Title: Mus musculus Degs1 (Sphingolipid delta(4)-desaturase DES1) [O09005]

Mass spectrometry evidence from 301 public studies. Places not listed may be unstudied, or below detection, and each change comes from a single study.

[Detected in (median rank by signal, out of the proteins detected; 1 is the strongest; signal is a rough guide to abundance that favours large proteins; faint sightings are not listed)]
  liver-recruited macrophages — #460 of 4600 (1 study)
  paw skin — #670 of 6900 (2 studies, 310 to 1000)
  late 1-cell embryo — #600 of 5200 (2 studies, 520 to 690)
  late 2-cell embryo — #660 of 5200 (2 studies, 530 to 790)
  IMG microglial cells — #870 of 7700 (2 studies, 810 to 930)
  MII oocytes — #760 of 5200 (3 studies, 590 to 810)
  Hoxb8-derived macrophages — #800 of 5100 (2 studies, 790 to 810)
  Hepa 1-6 cells — #900 of 6100 (2 studies, 880 to 920)
  T cells — #1000 of 7400 (1 study)
  MIN6 cells — #1200 of 8300 (1 study)
  macrophages — #960 of 5500 (2 studies, 420 to 1500)
  spinal cord stem cell cultures — #1200 of 7700 (1 study)
  Hoxb8-derived neutrophils — #880 of 3900 (1 study)
  4-cell embryo — #970 of 3600 (2 studies, 900 to 1000)
  pericytes — #1200 of 5000 (1 study)
  dorsal root ganglion — #1500 of 7900 (3 studies, 1200 to 3700)
  GT1-7 cells — #1000 of 3700 (1 study)
  activated T cells — #800 of 2300 (1 study)
  brain endothelial cells — #1300 of 5500 (3 studies, 1200 to 1900)
  pluripotent stem cells — #1500 of 7000 (1 study)
  osteoclasts — #1100 of 3400 (1 study)
  fetal liver HSPCs — #1200 of 3800 (1 study)
  superior mesenteric artery — #940 of 2400 (1 study)
  γδT17 cells — #1500 of 6100 (1 study)
  peritoneal macrophages — #1600 of 6800 (1 study)
  full-grown oocytes — #1100 of 3200 (2 studies, 940 to 1300)
  pancreatic islets — #1700 of 7200 (4 studies, 1300 to 3000)
  pulmonary artery smooth muscle cells — #960 of 2200 (1 study)
  spinal cord macrophages — #1900 of 8400 (1 study)
  primary myoblasts — #1500 of 5000 (2 studies, 1200 to 1700)
  sciatic nerve — #1700 of 6700 (4 studies, 880 to 1900)
  2-cell embryo — #1000 of 2200 (1 study)
  oocytes and preimplantation embryos — #1100 of 2600 (1 study)
  8-cell embryo — #1300 of 3900 (2 studies, 1300 to 1400)
  bone marrow-derived macrophages (Mus musculus with Mycobacterium avium) — #1000 of 2100 (1 study)
  NCU10K cells — #1300 of 3600 (1 study)
  oocytes — #1300 of 3600 (4 studies, 330 to 2400)
  BV-2 cells — #1700 of 6200 (3 studies, 1300 to 2000)
  bone marrow-derived macrophages — #1600 of 5600 (10 studies, middle half 1400 to 2700)
  immortalized bone marrow-derived macrophages — #1600 of 5100 (3 studies, 840 to 4100)
  calvarial osteoblasts — #1600 of 4800 (1 study)
  corpus callosum — #1500 of 4500 (1 study)
  cardiomyocytes — #1700 of 5500 (1 study)
  thoracic aorta — #2100 of 7900 (1 study)
  1-cell embryo — #1200 of 2500 (1 study)
  small cell lung cancer cells — #1800 of 5700 (1 study)
  lymph node fibroblastic reticular cells — #1200 of 2800 (1 study)
  germinal vesicle oocytes — #1400 of 3800 (2 studies, 1000 to 1900)
  cardiac endothelial cells — #1100 of 2100 (1 study)
  bone marrow-derived dendritic cells (Mus musculus with Murine coronavirus) — #1200 of 2600 (1 study)
  LM3 cells — #1900 of 5800 (1 study)
  Y1 cells — #1400 of 3400 (1 study)
  MutuDC cells — #2000 of 6400 (1 study)
  Pfa1 cells — #1600 of 4100 (1 study)
  neural progenitor cells — #2000 of 6300 (1 study)
  bone marrow-derived dendritic cells — #1400 of 2900 (2 studies, 1200 to 1500)
  dentate gyrus — #1800 of 4700 (1 study)
  bEnd.3 cells — #1900 of 5300 (2 studies, 1400 to 2400)
  E0771 cells — #2000 of 6000 (1 study)
  CGR8 cells — #2000 of 6000 (1 study)
  mIMCD-3 cells — #1800 of 4700 (1 study)
  granulosa cells — #1500 of 3200 (1 study)
  CT26 cells — #1200 of 2100 (1 study)
  gonadal white adipocytes — #2400 of 7600 (1 study)
  metaphase II oocytes — #1100 of 1600 (1 study)
  J774A.1 cells — #2200 of 5900 (1 study)
  lung neutrophils — #1800 of 4200 (1 study)
  Pfa1 embryonic fibroblasts — #1500 of 2800 (1 study)
  bone marrow neutrophils — #1800 of 4100 (2 studies, 1200 to 2400)
  embryonic fibroblasts — #2200 of 5900 (20 studies, middle half 1100 to 2500)
  cultured microglia — #2400 of 7000 (1 study)
  C2C12 cells — #2300 of 6100 (2 studies, 1300 to 3200)
  cytotoxic T cells — #2400 of 6600 (5 studies, 1500 to 2700)
  cancer-associated fibroblasts — #2200 of 5500 (1 study)
  aortic root — #1500 of 2400 (1 study)
  Th17 cells — #1700 of 3100 (1 study)
  liver endothelial cells — #1900 of 4100 (1 study)
  immortalized macrophages — #1800 of 3400 (2 studies, 840 to 2700)
  blood myeloid cells — #2400 of 6000 (1 study)
  pancreatic cancer organoids — #2200 of 5100 (1 study)
  MH22a cells — #2500 of 6300 (1 study)
  glomerulus — #2700 of 7400 (2 studies, 2500 to 2900)
  embryonic stem cells — #2300 of 4900 (23 studies, middle half 1600 to 3100)
  bone marrow monocytes — #2100 of 4100 (1 study)
  cardiac outflow tract — #2600 of 6200 (1 study)
  Purkinje cells — #1700 of 2600 (1 study)
  CLU177 cells — #2100 of 4100 (1 study)
  hematopoietic progenitor cells — #2700 of 6600 (1 study)
  epididymal white adipose tissue — #2800 of 6700 (2 studies, 2600 to 3000)
  Ba/F3 cells — #2500 of 5300 (2 studies, 2300 to 2700)
  MEF cells — #2400 of 5100 (1 study)
  tenocytes — #2700 of 6200 (1 study)
  N9 microglia — #2800 of 6300 (1 study)
  skin — #2500 of 5100 (2 studies, 690 to 4400)
  NIH-3T3 cells — #2500 of 4900 (5 studies, 2000 to 3800)
  mini-oocytes — #2800 of 6000 (1 study)
  T-cell blasts — #2300 of 4100 (1 study)
  visceral adipose tissue — #3400 of 8700 (1 study)
  stomach — #3300 of 7700 (3 studies, 2200 to 3400)
  skeletal muscle — #2900 of 6100 (2 studies, 2600 to 3300)
  nucleus pulposus — #2400 of 4300 (1 study)
  blastocyst — #2500 of 4400 (3 studies, 2000 to 2800)
  subcutaneous adipose tissue — #3600 of 8700 (1 study)
  sperm — #2500 of 4200 (1 study)
  Hoxb8 progenitor cells — #2700 of 4800 (1 study)
  forepaw — #2300 of 3500 (1 study)
  alveolar macrophages — #2500 of 4000 (1 study)
  astrocytes — #3300 of 6800 (2 studies, 2400 to 4100)
  CD8+ T cells — #3200 of 6700 (12 studies, middle half 2100 to 3500)
  hippocampal neurons — #3500 of 8000 (1 study)
  Neuro-2a cells — #3400 of 7200 (2 studies, 2500 to 4300)
  CD4+ T cells — #3300 of 6600 (4 studies, 2800 to 4500)
  BMA3.1A7 cells — #3000 of 5500 (1 study)
  gastruloids — #2900 of 5000 (1 study)
  back skin — #2500 of 3600 (1 study)
  pancreatic epithelial cells — #3100 of 5400 (1 study)
  primary neurons — #4100 of 9200 (1 study)
  microglia — #3300 of 6000 (5 studies, 440 to 3900)
  brainstem — #3000 of 5000 (2 studies, 2300 to 3800)
  lung fibroblasts — #3700 of 7100 (1 study)
  neural stem cells — #2800 of 4000 (3 studies, 1900 to 4300)
  pancreas — #3800 of 7400 (2 studies, 3500 to 4100)
  NSC-34 cells — #3500 of 6300 (1 study)
  subcutaneous white adipose tissue — #3700 of 6900 (2 studies, 3400 to 4000)
  glomeruli — #4400 of 9700 (1 study)
  brown adipose tissue — #4000 of 7900 (1 study)
  lung adenocarcinoma cells — #3400 of 5500 (1 study)
  pancreatic cancer cells — #3800 of 7100 (1 study)
  kidney glomerulus — #4300 of 8800 (1 study)
  RAW264.7 cells — #3400 of 5500 (2 studies, 3100 to 3700)
  retinal progenitor cells — #3200 of 4700 (1 study)
  liver — #3700 of 6400 (18 studies, middle half 3300 to 3900)
  ML-1 cells — #3900 of 7000 (1 study)
  spinal cord — #3400 of 5300 (2 studies, 1900 to 4900)
  cerebellum — #3700 of 6200 (2 studies, 3400 to 4100)
  lung — #3900 of 6600 (7 studies, 2500 to 4900)
  cortical neurons — #3500 of 5400 (1 study)
  kidney — #4200 of 7400 (5 studies, 2300 to 5200)
  kidney tubules — #3900 of 6600 (1 study)
  podocytes — #3600 of 5500 (2 studies, 2400 to 4900)
  Th2 cells — #4200 of 7200 (1 study)
  spleen — #4500 of 8300 (5 studies, 3200 to 5000)
  bone marrow inflammatory monocytes — #4000 of 6700 (1 study)
  AML cells — #3700 of 5600 (1 study)
  round spermatids — #4200 of 7000 (1 study)
  hippocampus — #4200 of 6900 (6 studies, 2800 to 5100)
  skin fibroblasts — #3700 of 5400 (1 study)
  liver sinusoidal endothelial cells — #4100 of 6500 (1 study)
  muscle stem cells — #3900 of 5900 (2 studies, 3000 to 4700)
  heart — #3900 of 5900 (5 studies, 3300 to 4300)
  hepatoma cells — #4700 of 8600 (1 study)
  hypothalamus — #4200 of 6800 (2 studies, 3900 to 4500)
  bone marrow — #4500 of 7600 (2 studies, 4000 to 4900)
  cortical astrocytes — #4100 of 6500 (1 study)
  preosteoclasts — #3800 of 5600 (1 study)
  spermatogonia — #4400 of 7300 (1 study)
  lymph node T cells — #4400 of 7000 (1 study)
  fibroblasts — #4700 of 7900 (1 study)
  intestinal epithelial cells — #4500 of 7300 (1 study)
  retina — #4500 of 7300 (1 study)
  colon — #5000 of 8800 (3 studies, 3800 to 5800)
  brain — #4400 of 6700 (10 studies, middle half 3200 to 4500)
  splenic red pulp macrophages — #4300 of 6400 (1 study)
  cerebral cortex — #4700 of 7100 (2 studies)
  activated B cells — #5100 of 7800 (2 studies, 4800 to 5400)
  ovary — #5200 of 7900 (1 study)
  blood progenitor cells — #5600 of 8300 (1 study)

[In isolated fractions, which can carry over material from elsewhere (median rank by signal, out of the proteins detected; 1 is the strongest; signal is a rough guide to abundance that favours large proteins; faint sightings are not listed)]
  GT1-7 cells, light organelle pellet — #280 of 3500 (1 study)
  GT1-7 cells, mitochondria — #430 of 3400 (1 study)
  bone marrow, membranes — #680 of 8500 (1 study)
  B16-F10 cells, protein aggregates — #360 of 1400 (1 study)
  bone marrow-derived macrophages, phagosomes — #500 of 2100 (1 study)
  J774 macrophages, light membranes — #630 of 3100 (1 study)
  C2C12 cells, cytoplasm — #1000 of 6900 (1 study)
  hepatic stellate cells, membranes — #900 of 3900 (1 study)
  embryonic fibroblasts, membranes — #1100 of 3700 (1 study)
  small intestinal epithelial cells, membranes — #1500 of 6400 (1 study)
  embryonic stem cells, nucleus — #1800 of 6700 (1 study)

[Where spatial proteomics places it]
  endoplasmic reticulum and golgi apparatus — E14TG2a cells

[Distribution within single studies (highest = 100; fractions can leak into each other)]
  MII oocytes 100, late 2-cell embryo 100, late 1-cell embryo 98, 4-cell embryo 87, down to blastocyst 36
  BV-2 cells 100, cultured microglia 75, microglia 8
  paw skin 100, dorsal root ganglion 27, sciatic nerve 15, dorsal spinal cord 13
  fractions of neural stem cells: nucleus 100, whole 78, cytosol 16
  fractions of 4T1 cells: blebbisomes 100, 2800 g pellet 70, motile vesicles 58, large extracellular vesicles 27, down to small extracellular vesicles 5

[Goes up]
  anti-CD40 + IL-4 (40 h) vs naive — B cells purified from lymph nodes of adult C57BL/6 mice — 1.6× (n=3)
  anti-IgM (40 h) vs naive — B cells purified from lymph nodes of adult C57BL/6 mice — 2.1× (n=3)
  anti-IgM + anti-CD40 (40 h) vs naive — B cells purified from lymph nodes of adult C57BL/6 mice — 2.3× (n=3)
  anti-IgM + anti-CD40 + IL-4 (40 h) vs naive — B cells purified from lymph nodes of adult C57BL/6 mice — 2.4× (n=3)
  anti-IgM + IL-4 (40 h) vs naive — B cells purified from lymph nodes of adult C57BL/6 mice — 2× (n=3)
  Compound 27 Elovl1 inhibitor (5 days) vs vehicle — cytoplasmic fraction of bone marrow cells from INR leukemic mice co-cultured with bone marrow endothelial cells — 1.8× (n=3)
  Compound 27 Elovl1 inhibitor (7 days) vs vehicle — membrane fraction of bone marrow cells from INR leukemic mice co-cultured with bone marrow endothelial cells — 1.8× (n=3)
  sorafenib vs DMSO — C2C12 mouse myotubes — 1.7× (n=3)
  24 h starvation vs untreated — cultured Kras-driven mouse cancer cells (PMXS vector control line) — 1.4× (n=3)
  CD3/CD28 activation for 24 h vs non-stimulated, empty vector — primary CD4+ T cells from mice transduced with an empty vector — 1.6× (n=4)
  CD3/CD28 activation for 48 h vs non-stimulated, empty vector — primary CD4+ T cells from mice transduced with an empty vector — 2.1× (n=4)
  CD3/CD28 stimulation for 48 h vs not stimulated, Foxk1 knockout — CD8+ T cells from wild-type mice — 1.8× (n=4)
  Beng50 vs untreated, wild-type cells — cultured mouse cells with wild-type ZNG1 — 1.6× (n=4)
  CYLD-deficient vs wild-type, day 3 of reprogramming — mouse embryonic fibroblasts and early iPSC colonies during reprogramming with Yamanaka factors — 1.6× (n=3)
  CYLD-deficient vs wild-type, day 4 of reprogramming — mouse embryonic fibroblasts and early iPSC colonies during reprogramming with Yamanaka factors — 1.5× (n=3)
  48 h of epiblast-like cell induction vs untreated — mouse embryonic stem cells (E14TG2a) differentiated towards epiblast-like cells — 1.6× (n=4)
  4 weeks high-fat diet then 4 weeks chow vs 8 weeks regular chow — epididymal visceral white adipose tissue of mice — 1.6× (n=5)
  48 h vs 0 h — mouse embryonic stem cell-derived gastruloids — 1.7× (n=3)
  6-AN/Cys@ZIF-8 (24 h) vs untreated — mouse Hepa1-6 hepatoma cells — 1.8× (n=4)
  day 4 neutrophils vs day 0 progenitors, control cells — neutrophils differentiated from mouse Hoxb8 cells for 4 days vs mouse Hoxb8 cell-derived progenitors, before differentiation — 5.5× (n=3)
  ethanol vs untreated, in Bbs4 knockout cells — mouse kidney medullary (KM) cells — quantified only in Bbs4 KO EtOH (n=3)
  CCl4 vs olive oil control — liver of male C57BL/6 mice — 1.3× (n=3)
  hepatocyte Tsc1 knockout with RagA GTP vs wild type — livers of adult female mice after 24 h fasting — 1.6× (n=4)
  hepatocyte-specific Atg7 knockout vs control — cytoplasmic fraction of livers from 3-month-old C57BL/6 mice — 2×
  IgE and IL-33 vs untreated — cultured primary mouse mast cells — 1.6× (n=4)
  IL-4 and IL-33 vs untreated — cultured primary mouse mast cells — 1.6× (n=4)
  osmotic stress (sucrose 450 mosm/L, 24 h) vs control medium, both Bpgm knockdown — mouse embryonic fibroblast (MEF) cells — 2.6× (n=5)
  Mettl9 knockout vs wild type — neural stem cells differentiated in culture from mouse E14 embryonic stem cells — 1.7× (n=3)
  postnatal day 5 vs day 2 — oocytes isolated from mouse ovaries — 2.7× (n=6)
  14-week-old vs 4-week-old females — paw skin (dermis and epidermis) of C57BL/6J mice — 1.8× (n=4)
  LPS vs untreated, in ROSA control knockout cells — RAW264.7-Dox-Cas9 mouse macrophage cells with Cas9 induced by doxycycline — 1.5× (n=3)
  imiquimod with vehicle gel vs vehicle gel only — back skin of adult mice — 3.6× (n=6)
  zygotene vs leptotene spermatocytes — sorted male germ cells from mouse testis — 3.9× (n=3)
  early pachytene vs zygotene spermatocytes — sorted male germ cells from mouse testis — 2.2× (n=3)
  pathogenic Th2 (TSLP + anti-GITR) vs classical Th2 polarisation, in HDAC1 knockout cells — in vitro polarised CD4+ T cells from spleen and lymph nodes of mice — 1.6× (n=4)

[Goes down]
  mTOR inhibitor (5 days) vs normal E4.5 — single pre-implantation mouse embryos — 1.9× (n=4)
  Usp30 knockout vs wild type, IL-2 maintained — in vitro activated cytotoxic T lymphocytes from mouse, maintained in IL-2 — 1.6× (n=4)
  Usp30 knockout vs wild type, both restimulated with anti-CD3 for 4.5 h — in vitro activated cytotoxic T lymphocytes from mouse, maintained in IL-2 — 1.7× (n=4)
  Usp30 knockout vs wild type, both restimulated with anti-CD3 for 4.5 h plus cycloheximide — in vitro activated cytotoxic T lymphocytes from mouse, maintained in IL-2 — 1.5× (n=4)
  XO vs XX wild type — female 1.8 XX mouse embryonic stem cells — 1.6× (n=6)
  120 h vs 0 h — mouse embryonic stem cell-derived gastruloids — 1.6× (n=3)
  72 h vs 0 h — mouse embryonic stem cell-derived gastruloids — 1.6× (n=3)
  p62 T352A knock-in vs p62 wild type, both with hepatocyte Atg7 knockout — cytoplasmic fraction of livers from 3-month-old C57BL/6 mice — 1.9×
  tirapazamine-resistant subline (kept in 5 µM tirapazamine) vs parental line — mouse MH22a hepatoma cells — 2.3× (n=3)
  4F mini-oocytes (day 21) vs in vivo fully grown oocytes — oocyte-like cells (mini-oocytes) induced in culture from mouse embryonic stem cells vs fully grown oocytes collected from ovaries of mice — 4.2× (n=3)
  8F mini-oocytes (day 21) vs in vivo fully grown oocytes — oocyte-like cells (mini-oocytes) induced in culture from mouse embryonic stem cells vs fully grown oocytes collected from ovaries of mice — 4.7× (n=3)
  Oat knockout vs heterozygous — retina of Oat mutant mouse line — 9.1× (n=4)
  smooth muscle-specific LRP1 knockout vs wild type — superior mesenteric artery of 14-week-old mice — 1.8× (n=4)

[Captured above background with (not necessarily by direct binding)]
  astrocyte TurboID endfoot pull-down vs tdTomato control pull-down, both PBS-injected — streptavidin pull-downs of biotinylated proteins from isolated cortical blood vessels of adult mice with astrocyte-specific AAV expression — quantified only in TurboID PBS (n=3)
  HRP-coated E. coli phagosome labeling vs unlabeled E. coli control — phagosome lumen proximity-labeling pull-downs from immortalized mouse bone marrow-derived macrophages — quantified only in HRP E. coli (n=3)

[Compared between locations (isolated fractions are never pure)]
  MoVes vs small EVs — extracellular vesicles from mouse 4T1 breast cancer cells — 11× higher (n=3)
  MoVes vs large EVs — extracellular vesicles from mouse 4T1 breast cancer cells — 1.7× higher (n=3)
  brain capillary fraction vs whole brain lysate — Mus musculus — 2.9× higher (n=4)
  isolated brain endothelial cells vs full brain tissue — Mus musculus — 3.2× higher (n=4)
  dorsal spinal cord vs dorsal root ganglia — Mus musculus — 2× lower (n=6)
  nucleus vs cytosol — mouse neural stem cells — 5× higher (n=4)
  pDC vs cDC2 — Mus musculus — 2× lower (n=4)
  podocytes vs endothelial cells — Mus musculus — 2.8× higher (n=5)
  TIS vs parental cell lysate — Mus musculus T-cell blasts — 41× lower (n=3)